NELFB Negative elongation factor B, Homo sapiens (entries 1 to 225 of 677)

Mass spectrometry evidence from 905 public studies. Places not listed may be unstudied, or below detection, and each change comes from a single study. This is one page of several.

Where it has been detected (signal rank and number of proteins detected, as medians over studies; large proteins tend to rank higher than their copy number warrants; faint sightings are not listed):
  CHME3 cells | rank 620 of 3800 (1 study)
  SEM cells | rank 940 of 8100 (1 study)
  GSC456 glioblastoma stem cells | rank 960 of 7000 (1 study)
  mesangial cells | rank 1000 of 6800 (1 study)
  synovial membrane | rank 1100 of 7000 (1 study)
  1BR3-hTERT cells | rank 1200 of 7400 (1 study)
  iPSC-derived neuronal cells | rank 1200 of 7600 (1 study)
  T-ALL cells | rank 1200 of 7500 (1 study)
  MCF7 and T47D cells | rank 1200 of 7400 (1 study)
  HEK293T cells (Homo sapiens with Severe acute respiratory syndrome coronavirus 2) | rank 1000 of 5200 (1 study)
  lymphoma cell lines | rank 1300 of 9100 (1 study)
  NLF cells | rank 870 of 3600 (1 study)
  stem cell-derived cardiomyocyte aggregates | rank 930 of 4000 (1 study)
  SNU-C5 cells (Homo sapiens with Escherichia coli) | rank 1500 of 9100 (1 study)
  mammary xenograft tumor (Homo sapiens with Mus musculus) | rank 1400 of 8100 (1 study)
  NALM-6 cells | rank 1400 of 8100 (1 study)
  LM2 cells | rank 1400 of 7400 (1 study)
  Ewing sarcoma xenograft tumors (Homo sapiens with Mus musculus) | rank 1200 of 5600 (1 study)
  cervical squamous cell carcinoma cells | rank 1300 of 6300 (1 study)
  bone marrow stromal stem cells | rank 1000 of 3700 (1 study)
  Panc 10.05 cells | rank 1200 of 5500 (1 study)
  NBL-S cells | rank 1000 of 3900 (1 study)
  WaGa cells (Homo sapiens with Merkel cell polyomavirus) | rank 1100 of 4200 (1 study)
  SNU-C5 cells | rank 1500 of 8000 (1 study)
  LS180 cells | rank 1800 of 11000 (1 study)
  PeTa cells | rank 1000 of 3700 (1 study)
  naive pluripotent stem cells | rank 1100 of 4300 (1 study)
  cultured cancer cells | rank 1600 of 8300 (1 study)
  HT-29 cells | rank 1600 of 8300 (4 studies, 1500 to 2300)
  MKL-1 cells (Homo sapiens with Merkel cell polyomavirus) | rank 1100 of 3900 (1 study)
  diffuse intrinsic pontine glioma cells | rank 910 of 2600 (1 study)
  LNCaP AI cells | rank 1500 of 6700 (1 study)
  PSN1 cells | rank 1700 of 8900 (1 study)
  1321N1 cells | rank 1900 of 11000 (1 study)
  iPSC-derived cardiac cells | rank 1500 of 6800 (1 study)
  SCaBER cells | rank 1400 of 5400 (1 study)
  A673 cells | rank 1400 of 5900 (2 studies, 1400 to 1500)
  T24 cells | rank 1400 of 5700 (3 studies, 1100 to 1500)
  OECM-1 cells | rank 1600 of 6700 (1 study)
  teratoma | rank 1100 of 3400 (1 study)
  mammary epithelial and breast cancer cell lines | rank 1300 of 4300 (1 study)
  OVCAR-3 cells | rank 1800 of 8700 (2 studies, 1200 to 2300)
  neural stem cells | rank 1800 of 8400 (2 studies, 1100 to 2400)
  NB1 cells | rank 1800 of 8300 (2 studies, 1600 to 1900)
  fibroblasts (Homo sapiens with Human betaherpesvirus 5) | rank 1600 of 6900 (1 study)
  MEL202 R625G-DEG cells | rank 1700 of 7900 (1 study)
  U1 cells (Homo sapiens with Human immunodeficiency virus 1) | rank 1600 of 6400 (1 study)
  MFM223 and MDA-MB-231 cells | rank 1600 of 6900 (1 study)
  ML-2 cells | rank 1500 of 5800 (1 study)
  C-28/I2 cells | rank 1200 of 3800 (1 study)
  LS1034 cells | rank 1800 of 7900 (1 study)
  iPSC-derived neural cells | rank 1800 of 8300 (1 study)
  SH-SY5Y cells | rank 1700 of 7500 (13 studies, middle half 1500 to 2200)
  induced regulatory T cells | rank 1200 of 3500 (1 study)
  RKO cells | rank 1500 of 5200 (9 studies, middle half 1300 to 1600)
  NB4 cells | rank 1400 of 4900 (2 studies, 1400 to 1500)
  neural progenitor cells | rank 1700 of 6500 (4 studies, 490 to 1900)
  K029A cells | rank 1700 of 6600 (1 study)
  PNT1A cells | rank 1500 of 5300 (1 study)
  patient-derived tumoroids | rank 1700 of 6600 (1 study)
  brain | rank 1600 of 5500 (2 studies, 840 to 2300)
  HMy2.C1R cells | rank 1900 of 7700 (1 study)
  NCI-H660 cells | rank 2100 of 9500 (1 study)
  MNT-1 cells | rank 1600 of 5800 (2 studies, 1100 to 2200)
  skin tumor | rank 1700 of 6500 (1 study)
  iPS cells | rank 1300 of 3800 (4 studies, 1100 to 1400)
  Hep3B2.1-7 cells | rank 1800 of 6600 (1 study)
  SW1463 cells | rank 2000 of 8600 (1 study)
  THP-1 macrophages (Homo sapiens with Vaccinia virus) | rank 1800 of 7200 (1 study)
  T2 cells | rank 1500 of 4700 (1 study)
  RD cells | rank 1900 of 7700 (2 studies, 1400 to 2500)
  GAMG cells | rank 1800 of 7000 (2 studies, 1700 to 2000)
  BT-20 cells | rank 1700 of 6000 (2 studies, 1300 to 2100)
  TIG-3 cells | rank 1800 of 6700 (1 study)
  OCI-AML2 cells | rank 1600 of 5200 (2 studies, 1300 to 1900)
  CD8+ T cells | rank 1000 of 2100 (1 study)
  Ewing sarcoma cells | rank 1900 of 7300 (1 study)
  cancer cell lines | rank 1900 of 6900 (2 studies, 1300 to 2400)
  embryonic stem cells | rank 1900 of 7200 (5 studies, 1300 to 3200)
  ventricular zone | rank 1100 of 2600 (1 study)
  AML cells | rank 1700 of 5800 (4 studies, 1500 to 3200)
  HEK293A cells | rank 1500 of 4400 (1 study)
  osteosarcoma cells | rank 1900 of 7100 (1 study)
  D283 Med cells | rank 2200 of 9600 (1 study)
  hESC-derived organoids | rank 1900 of 7200 (1 study)
  telencephalic organoids | rank 1700 of 5900 (1 study)
  giant cell tumor of bone cells | rank 1900 of 7000 (1 study)
  HPAC cells | rank 1800 of 6100 (1 study)
  UM-UC-3 cells | rank 1600 of 5200 (1 study)
  HMC3 cells | rank 2100 of 8100 (2 studies, 1300 to 2800)
  A549 cells (Homo sapiens with Simian adenovirus Y25 with Severe acute respiratory syndrome coronavirus 2) | rank 1900 of 6400 (1 study)
  DAOY cells | rank 1800 of 5900 (2 studies, 1500 to 2100)
  OPM-2 cells | rank 2100 of 8100 (1 study)
  U937 cells | rank 1800 of 5800 (5 studies, 1500 to 2400)
  Flp-In 293 cells | rank 2100 of 7700 (1 study)
  NCI-H1975 cells | rank 2100 of 7900 (1 study)
  HCT116 cells | rank 1800 of 5700 (29 studies, middle half 1500 to 2300)
  AsPC-1 cells | rank 1700 of 5300 (2 studies, 1500 to 1900)
  iPSC-derived cardioids | rank 1600 of 4600 (1 study)
  melanoma | rank 2000 of 7300 (3 studies, 2000 to 3100)
  testis | rank 1800 of 5700 (1 study)
  KM12 cells | rank 2000 of 6700 (1 study)
  KYSE-270 cells | rank 2200 of 8300 (1 study)
  Flp-In T-REx 293 cells | rank 2200 of 8300 (1 study)
  U2OS cells | rank 1800 of 5400 (17 studies, middle half 1400 to 1900)
  gastric cancer cell lines | rank 2100 of 7500 (1 study)
  BT-474 cells | rank 1800 of 5800 (4 studies, 1500 to 2500)
  glioma stem cells | rank 2000 of 7000 (3 studies, 1400 to 2900)
  TEX cells | rank 2000 of 6800 (1 study)
  activated CD4+ T cells | rank 1400 of 3400 (1 study)
  UT-7 cells | rank 1900 of 5900 (1 study)
  KG-1a cells | rank 1900 of 6000 (1 study)
  NCI-H1568 cells | rank 2100 of 7200 (1 study)
  HBLAK cells | rank 1200 of 2400 (1 study)
  SW480 cells | rank 2000 of 6900 (7 studies, 1600 to 3100)
  AML blasts | rank 1900 of 5800 (2 studies, 1800 to 1900)
  MOLM-13 cells | rank 1900 of 5800 (3 studies, 1700 to 2300)
  K562 cells | rank 1900 of 6100 (21 studies, middle half 1700 to 2300)
  embryoid bodies | rank 2100 of 7200 (1 study)
  colorectal cancer organoids | rank 2000 of 6300 (2 studies, 1600 to 2300)
  JeKo-1 cells | rank 1800 of 5500 (1 study)
  OCI-AML5 cells | rank 1900 of 5900 (1 study)
  trophectoderm-like cells | rank 2300 of 8600 (1 study)
  Kasumi-1 cells | rank 1700 of 4500 (3 studies, 1500 to 2200)
  peripheral blood leukemia cells | rank 1900 of 5600 (3 studies, 1800 to 2100)
  Jurkat cells | rank 2000 of 6500 (15 studies, middle half 1600 to 2500)
  neural stem cell spheroids | rank 1300 of 2600 (1 study)
  A549 cells (Homo sapiens with Human adenovirus C serotype 5) | rank 1900 of 5600 (1 study)
  LP-1 cells | rank 2300 of 8100 (1 study)
  SK-MEL-2 cells | rank 2200 of 8000 (1 study)
  SNU-423 cells | rank 2000 of 6600 (1 study)
  IMR-90 cells | rank 2200 of 7500 (1 study)
  SK-MEL-147 cells | rank 2200 of 8000 (1 study)
  EOL-1 cells | rank 1900 of 5900 (1 study)
  B cells | rank 1300 of 2900 (3 studies, 1100 to 2700)
  AC16 cells | rank 2000 of 6500 (2 studies, 1800 to 2200)
  mobilized peripheral blood CD34+ cells | rank 2300 of 8300 (1 study)
  MM.1S cells | rank 1900 of 5900 (7 studies, 1700 to 3200)
  leukemic stem/progenitor cells | rank 2200 of 7800 (1 study)
  SK-N-BE(2) cells | rank 2100 of 6600 (2 studies, 1900 to 2300)
  colon cancer cells | rank 2000 of 6100 (1 study)
  VCaP cells | rank 2000 of 6300 (2 studies, 2000 to 2100)
  PLB-985 cells | rank 2000 of 5900 (1 study)
  medulloblastoma | rank 2200 of 7700 (2 studies, 1800 to 2700)
  HUVEC | rank 2200 of 7500 (4 studies, 1600 to 3200)
  COR-L24 cells | rank 2400 of 8500 (1 study)
  H1944 cells | rank 1300 of 2700 (1 study)
  BLM cells | rank 2300 of 7700 (1 study)
  Mono-Mac-6 cells | rank 2000 of 6000 (1 study)
  22Rv1 cells | rank 1900 of 5600 (6 studies, 1700 to 2400)
  Huh7 cells (Homo sapiens with SARS coronavirus) | rank 2100 of 6500 (1 study)
  intrahepatic cholangiocarcinoma cell lines | rank 1300 of 2700 (1 study)
  SK-N-BE(2) cells (Homo sapiens with Human alphaherpesvirus 3) | rank 1900 of 5600 (1 study)
  retinal pigment epithelium | rank 2200 of 7100 (1 study)
  HFF-1 cells | rank 2200 of 7200 (2 studies, 1600 to 2800)
  iPSC-derived astrocytes (Homo sapiens with JC polyomavirus) | rank 2300 of 7600 (1 study)
  RS4;11 cells | rank 2000 of 5800 (1 study)
  tonsil | rank 1800 of 5000 (1 study)
  SW1990 cells | rank 2200 of 7000 (1 study)
  MCF10A cells | rank 2200 of 7200 (5 studies, 2000 to 3400)
  BT-549 cells | rank 2200 of 7000 (3 studies, 1900 to 3100)
  U-87 MG cells | rank 2300 of 7400 (3 studies, 1700 to 3100)
  H441 cells | rank 2300 of 7600 (3 studies, 1900 to 2500)
  cortical organoids | rank 1900 of 4900 (4 studies, 1300 to 3000)
  MV4-11 cells | rank 2100 of 6300 (6 studies, 1600 to 3000)
  prostate tumor orthograft (Homo sapiens with Mus musculus) | rank 1400 of 3000 (1 study)
  organotypic epidermis | rank 2200 of 6700 (1 study)
  pancreatic stellate cells | rank 1700 of 4200 (1 study)
  A2780 cells | rank 2300 of 7300 (3 studies, 2200 to 2700)
  KG-1 cells | rank 2100 of 6000 (1 study)
  MCF-7 cells | rank 1900 of 4800 (28 studies, middle half 1500 to 2100)
  NCI-H929 cells | rank 2500 of 8500 (1 study)
  MDA-MB-231 cells | rank 2000 of 5300 (26 studies, middle half 1500 to 2400)
  bone marrow plasma cells | rank 1900 of 4900 (2 studies, 1800 to 1900)
  CD4+ CAR-T cells | rank 1900 of 5100 (1 study)
  pluripotent stem cell-derived neurons | rank 1700 of 4100 (1 study)
  MM6 cells | rank 2100 of 5900 (1 study)
  colon organoids | rank 2000 of 5400 (2 studies, 1800 to 2200)
  T-REx-293 cells | rank 2300 of 7100 (2 studies, 2000 to 2600)
  induced pluripotent stem cells | rank 2300 of 7300 (17 studies, middle half 1800 to 2600)
  endothelial colony forming cells | rank 2500 of 8300 (1 study)
  HEL92.1.7 cells | rank 2100 of 5800 (1 study)
  endothelial cells | rank 1800 of 4300 (1 study)
  peripheral blood mononuclear cells | rank 2100 of 5900 (5 studies, 1400 to 2500)
  JJN-3 cells | rank 2500 of 8400 (1 study)
  T47D cells | rank 1900 of 4800 (7 studies, 1700 to 2200)
  neurons | rank 2100 of 5800 (1 study)
  frontal lobe | rank 1500 of 3000 (1 study)
  brain organoids (Homo sapiens with Oropouche virus) | rank 2000 of 5200 (1 study)
  LX-2 cells | rank 2400 of 7300 (2 studies, 1900 to 2800)
  SK-MEL-28 cells | rank 2900 of 11000 (1 study)
  HEK293T cells | rank 2100 of 5600 (39 studies, middle half 1400 to 2600)
  Hs 578T cells | rank 2100 of 5600 (2 studies, 1400 to 2700)
  THP-1 cells | rank 2100 of 5900 (13 studies, middle half 1900 to 2700)
  HepG2 cells | rank 2200 of 6400 (18 studies, middle half 1900 to 2600)
  HCCLM3 cells | rank 2100 of 5800 (1 study)
  LS174T cells | rank 2100 of 6000 (1 study)
  ovarian tumor | rank 2400 of 7300 (3 studies, 2000 to 2900)
  CD34+ bone marrow cells | rank 1800 of 4100 (1 study)
  HEK293 cells | rank 2200 of 6400 (41 studies, middle half 1800 to 2700)
  NCI-H2030 cells | rank 2500 of 7900 (1 study)
  HaCaT cells | rank 2400 of 7100 (4 studies, 1800 to 3200)
  astrocytes (Homo sapiens with Human immunodeficiency virus 1 with Severe acute respiratory syndrome coronavirus 2) | rank 2100 of 5600 (1 study)
  CD34+ hematopoietic stem/progenitor cells | rank 2300 of 7000 (1 study)
  MOLT-4 cells | rank 2100 of 5600 (2 studies, 1600 to 2600)
  SKM-1 cells | rank 2200 of 6000 (1 study)
  T cells | rank 1800 of 4200 (6 studies, 1000 to 2700)
  SaOS-2 cells | rank 2100 of 5400 (2 studies, 2000 to 2200)
  pericytes | rank 2300 of 6500 (1 study)
  naive T cells | rank 2100 of 5400 (1 study)
  Ishikawa cells | rank 2100 of 5400 (2 studies, 1800 to 2300)
  lentoid bodies | rank 2600 of 8700 (1 study)
  Caco-2 cells (Homo sapiens with Severe acute respiratory syndrome coronavirus 2) | rank 2000 of 5100 (4 studies, 1800 to 2400)
  monocytes | rank 1300 of 2300 (1 study)
  CD4+CCR6+ T cells | rank 2000 of 5000 (1 study)
  HK-2 cells (Homo sapiens with Severe acute respiratory syndrome coronavirus 2) | rank 1900 of 4300 (1 study)
  THP-1 cells (Homo sapiens with Semliki Forest virus) | rank 2000 of 4900 (1 study)
  ARPE-19 cells | rank 2300 of 6600 (2 studies, 1500 to 3100)
  HFFF-TERT fibroblasts (Homo sapiens with Human betaherpesvirus 5) | rank 2400 of 7000 (2 studies, 1800 to 3000)
  MelJuSo cells | rank 2000 of 5000 (2 studies, 1700 to 2300)
  midbrain organoids | rank 2300 of 6300 (1 study)
  N/TERT-1 keratinocytes | rank 2400 of 6900 (1 study)
  iPSC-derived cardiomyocyte differentiation culture | rank 1900 of 4400 (1 study)
  H460 cells | rank 2300 of 6500 (1 study)
  LPS141 cells | rank 2600 of 8200 (1 study)